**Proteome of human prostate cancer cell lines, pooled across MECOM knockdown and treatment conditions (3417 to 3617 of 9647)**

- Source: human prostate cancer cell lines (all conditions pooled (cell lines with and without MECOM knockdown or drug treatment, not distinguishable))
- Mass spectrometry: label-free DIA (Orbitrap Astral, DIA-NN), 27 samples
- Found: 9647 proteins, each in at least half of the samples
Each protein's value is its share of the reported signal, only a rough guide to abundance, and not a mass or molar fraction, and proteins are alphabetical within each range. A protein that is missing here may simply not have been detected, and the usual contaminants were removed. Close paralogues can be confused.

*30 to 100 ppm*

| gene | protein name |
| --- | --- |
| ABHD12 | Lysophosphatidylserine lipase ABHD12 |
| ABT1 | Activator of basal transcription 1 |
| ACAP2 | Arf-GAP with coiled-coil, ANK repeat and PH domain-containing protein 2 |
| ACP2 | Lysosomal acid phosphatase |
| ACSL4 | Long-chain-fatty-acid--CoA ligase 4 |
| ACTR10 | Actin-related protein 10 |
| AGA | N(4)-(beta-N-acetylglucosaminyl)-L-asparaginase |
| AKAP8 | A-kinase anchor protein 8 |
| AMPD2 | AMP deaminase 2 |
| ANKS1A | Ankyrin repeat and SAM domain-containing protein 1A |
| ARAF | Serine/threonine-protein kinase A-Raf |
| ARHGAP35 | Rho GTPase-activating protein 35 |
| ARID2 | AT-rich interactive domain-containing protein 2 |
| ARK2N | Protein ARK2N |
| ARL6IP6 | ADP-ribosylation factor-like protein 6-interacting protein 6 |
| B3GAT3 | Galactosylgalactosylxylosylprotein 3-beta-glucuronosyltransferase 3 |
| BCKDK | Branched-chain alpha-ketoacid dehydrogenase kinase |
| BCL2L1 | Bcl-2-like protein 1 |
| BOLA3 | BolA-like protein 3 |
| BORCS5 | BLOC-1-related complex subunit 5 |
| BRD1 | Bromodomain-containing protein 1 |
| C5orf22 | UPF0489 protein C5orf22 |
| CBLL1 | E3 ubiquitin-protein ligase Hakai |
| CCDC43 | Coiled-coil domain-containing protein 43 |
| CCNT1 | Cyclin-T1 |
| CDK6 | Cyclin-dependent kinase 6 |
| CHAF1A | Chromatin assembly factor 1 subunit A |
| CHCHD1 | Small ribosomal subunit protein mS37 |
| CHD6 | Chromodomain-helicase-DNA-binding protein 6 |
| CLASP1 | CLIP-associating protein 1 |
| COG2 | Conserved oligomeric Golgi complex subunit 2 |
| COLGALT2 | Procollagen galactosyltransferase 2 |
| COQ9 | Ubiquinone biosynthesis protein COQ9, mitochondrial |
| CRTC1 | CREB-regulated transcription coactivator 1 |
| CST3 | Cystatin-C |
| CUTC | Copper homeostasis protein cutC homolog |
| CWC22 | Pre-mRNA-splicing factor CWC22 homolog |
| DDX3Y | ATP-dependent RNA helicase DDX3Y |
| DNAAF10 | Dynein axonemal assembly factor 10 |
| DPCD | Protein DPCD |
| DPF2 | Zinc finger protein ubi-d4 |
| DUSP23 | Dual specificity protein phosphatase 23 |
| EEF1AKMT4 | EEF1A lysine methyltransferase 4 |
| EIF4E2 | Eukaryotic translation initiation factor 4E type 2 |
| ELP2 | Elongator complex protein 2 |
| ENDOG | Endonuclease G, mitochondrial |
| EPM2AIP1 | EPM2A-interacting protein 1 |
| EXPH5 | Exophilin-5 |
| EXT2 | Exostosin-2 |
| FAM120C | Constitutive coactivator of PPAR-gamma-like protein 2 |
| FARS2 | Phenylalanine--tRNA ligase, mitochondrial |
| FMC1 | Protein FMC1 homolog |
| GINS2 | DNA replication complex GINS protein PSF2 |
| GLMN | Glomulin |
| GMNN | Geminin |
| GNAQ | Guanine nucleotide-binding protein G(q) subunit alpha |
| GOLGA5 | Golgin subfamily A member 5 |
| GSK3A | Glycogen synthase kinase-3 alpha |
| GSTZ1 | Maleylacetoacetate isomerase |
| ICMT | Protein-S-isoprenylcysteine O-methyltransferase |
| IGF2BP1 | Insulin-like growth factor 2 mRNA-binding protein 1 |
| ISG20L2 | Interferon-stimulated 20 kDa exonuclease-like 2 |
| KIF4A | Chromosome-associated kinesin KIF4A |
| KLC3 | Kinesin light chain 3 |
| KNTC1 | Kinetochore-associated protein 1 |
| L1RE1 | LINE-1 retrotransposable element ORF1 protein |
| MAN2B1 | Lysosomal alpha-mannosidase |
| MARS2 | Methionine--tRNA ligase, mitochondrial |
| MBLAC2 | Acyl-coenzyme A thioesterase MBLAC2 |
| MCFD2 | Multiple coagulation factor deficiency protein 2 |
| MECP2 | Methyl-CpG-binding protein 2 |
| MED12 | Mediator of RNA polymerase II transcription subunit 12 |
| MED17 | Mediator of RNA polymerase II transcription subunit 17 |
| MED23 | Mediator of RNA polymerase II transcription subunit 23 |
| MIEN1 | Migration and invasion enhancer 1 |
| MIGA2 | Mitoguardin 2 |
| MOB4 | MOB-like protein phocein |
| MON1B | Vacuolar fusion protein MON1 homolog B |
| MPC2 | Mitochondrial pyruvate carrier 2 |
| MRPS12 | Small ribosomal subunit protein uS12m |
| MRPS21 | Small ribosomal subunit protein bS21m |
| MT1X | Metallothionein-1X |
| MTARC1 | Mitochondrial amidoxime-reducing component 1 |
| MTG1 | Mitochondrial ribosome-associated GTPase 1 |
| MYD88 | Myeloid differentiation primary response protein MyD88 |
| MYL6B | Myosin light chain 6B |
| NACC1 | Nucleus accumbens-associated protein 1 |
| NCEH1 | Neutral cholesterol ester hydrolase 1 |
| NCOR1 | Nuclear receptor corepressor 1 |
| NDUFAB1 | Acyl carrier protein, mitochondrial |
| NFATC2IP | NFATC2-interacting protein |
| NFU1 | NFU1 iron-sulfur cluster scaffold homolog, mitochondrial |
| OFD1 | Centriole and centriolar satellite protein OFD1 |
| PCLAF | PCNA-associated factor |
| PCM1 | Pericentriolar material 1 protein |
| PDLIM7 | PDZ and LIM domain protein 7 |
| PFDN5 | Prefoldin subunit 5 |
| PHF14 | PHD finger protein 14 |
| PHF3 | PHD finger protein 3 |
| PI4KB | Phosphatidylinositol 4-kinase beta |
| POLD3 | DNA polymerase delta subunit 3 |
| POLR3C | DNA-directed RNA polymerase III subunit RPC3 |
| PRAG1 | Inactive tyrosine-protein kinase PRAG1 |
| PRKRIP1 | PRKR-interacting protein 1 |
| PRRC2B | Protein PRRC2B |
| PTP4A1 | Protein tyrosine phosphatase type IVA 1 |
| PTPN23 | Tyrosine-protein phosphatase non-receptor type 23 |
| PTPN6 | Tyrosine-protein phosphatase non-receptor type 6 |
| RAB22A | Ras-related protein Rab-22A |
| RAB3GAP1 | Rab3 GTPase-activating protein catalytic subunit |
| RAD54L2 | Helicase ARIP4 |
| RBIS | Ribosomal biogenesis factor |
| RBM26 | RNA-binding protein 26 |
| REPIN1 | DNA-binding protein REPIN1 |
| RGS10 | Regulator of G-protein signaling 10 |
| RNASEH2B | Ribonuclease H2 subunit B |
| RNASET2 | Ribonuclease T2 |
| RNF114 | E3 ubiquitin-protein ligase RNF114 |
| RUSF1 | RUS family member 1 |
| SDE2 | Splicing regulator SDE2 |
| SEPTIN6 | Septin-6 |
| SGSH | N-sulphoglucosamine sulphohydrolase |
| SHPK | Sedoheptulokinase |
| SIGIRR | Single Ig IL-1-related receptor |
| SLC12A7 | Solute carrier family 12 member 7 |
| SLC2A10 | Solute carrier family 2, facilitated glucose transporter member 10 |
| SLC4A2 | Anion exchange protein 2 |
| SMAP2 | Stromal membrane-associated protein 2 |
| SMARCD1 | SWI/SNF-related matrix-associated actin-dependent regulator of chromatin subfamily D member 1 |
| SMPD4 | Sphingomyelin phosphodiesterase 4 |
| SORT1 | Sortilin |
| SPRYD7 | SPRY domain-containing protein 7 |
| SRA1 | Steroid receptor RNA activator 1 |
| STAG1 | Cohesin subunit SA-1 |
| STRIP1 | Striatin-interacting protein 1 |
| SUDS3 | Sin3 histone deacetylase corepressor complex component SDS3 |
| SUN2 | SUN domain-containing protein 2 |
| SYTL2 | Synaptotagmin-like protein 2 |
| SYVN1 | E3 ubiquitin-protein ligase synoviolin |
| TBC1D10A | TBC1 domain family member 10A |
| TBC1D24 | TBC1 domain family member 24 |
| TBCE | Tubulin-specific chaperone E |
| TCEA3 | Transcription elongation factor A protein 3 |
| TIMMDC1 | Complex I assembly factor TIMMDC1, mitochondrial |
| TM9SF1 | Transmembrane 9 superfamily member 1 |
| TMEM209 | Transmembrane protein 209 |
| TRIM32 | E3 ubiquitin-protein ligase TRIM32 |
| TRNAU1AP | tRNA selenocysteine 1-associated protein 1 |
| TSPYL1 | Testis-specific Y-encoded-like protein 1 |
| TSSC4 | U5 small nuclear ribonucleoprotein TSSC4 |
| TTC4 | Tetratricopeptide repeat protein 4 |
| TUBGCP3 | Gamma-tubulin complex component 3 |
| UBE2D2 | Ubiquitin-conjugating enzyme E2 D2 |
| UBE4B | Ubiquitin conjugation factor E4 B |
| UQCC6 | Ubiquinol-cytochrome c reductase complex assembly factor 6 |
| USP4 | Ubiquitin carboxyl-terminal hydrolase 4 |
| USP48 | Ubiquitin carboxyl-terminal hydrolase 48 |
| VAC14 | Protein VAC14 homolog |
| VAMP7 | Vesicle-associated membrane protein 7 |
| VPS11 | Vacuolar protein sorting-associated protein 11 homolog |
| VRK2 | Serine/threonine-protein kinase VRK2 |
| VTI1B | Vesicle transport through interaction with t-SNAREs homolog 1B |
| WASH3P/WASH2P | Putative WAS protein family homolog 3 |
| WDR89 | WD repeat-containing protein 89 |
| XPO4 | Exportin-4 |
| XRN1 | 5'-3' exoribonuclease 1 |
| ZC2HC1A | Zinc finger C2HC domain-containing protein 1A |
| ZC3H4 | Zinc finger CCCH domain-containing protein 4 |
| ZDHHC13 | Palmitoyltransferase ZDHHC13 |
| ZFYVE19 | Abscission/NoCut checkpoint regulator |
| ZNF346 | Zinc finger protein 346 |
| ZWINT | Outer kinetochore KNL1 complex subunit ZWINT |

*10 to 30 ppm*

| gene | name |
| --- | --- |
| ALDH2 | Aldehyde dehydrogenase, mitochondrial |
| ARVCF | Splicing regulator ARVCF |
| ASCC3 | Activating signal cointegrator 1 complex subunit 3 |
| CIP2A | Protein CIP2A |
| CLP1 | Polyribonucleotide 5'-hydroxyl-kinase Clp1 |
| CSNK1G3 | Casein kinase I isoform gamma-3 |
| CTAG2 | Cancer/testis antigen 2 |
| DOCK1 | Dedicator of cytokinesis protein 1 |
| ELOVL1 | Very long chain fatty acid elongase 1 |
| EP400 | E1A-binding protein p400 |
| GFM2 | Ribosome-releasing factor 2, mitochondrial |
| KYAT1 | Kynurenine--oxoglutarate transaminase 1 |
| NCDN | Neurochondrin |
| NECTIN1 | Nectin-1 |
| POLA1 | DNA polymerase alpha catalytic subunit |
| RABGAP1 | Rab GTPase-activating protein 1 |
| RAMAC | RNA guanine-N7 methyltransferase activating subunit |
| REXO4 | RNA exonuclease 4 |
| RUFY1 | RUN and FYVE domain-containing protein 1 |
| TACC2 | Transforming acidic coiled-coil-containing protein 2 |
| THAP11 | THAP domain-containing protein 11 |
| TLK2 | Serine/threonine-protein kinase tousled-like 2 |
| TMED3 | Transmembrane emp24 domain-containing protein 3 |
| TMX4 | Thioredoxin-related transmembrane protein 4 |
| TOM1L2 | TOM1-like protein 2 |
| TPM2 | Tropomyosin beta chain |
| UBE4A | Ubiquitin conjugation factor E4 A |
| UTP11 | Probable U3 small nucleolar RNA-associated protein 11 |
| UTP25 | U3 small nucleolar RNA-associated protein 25 homolog |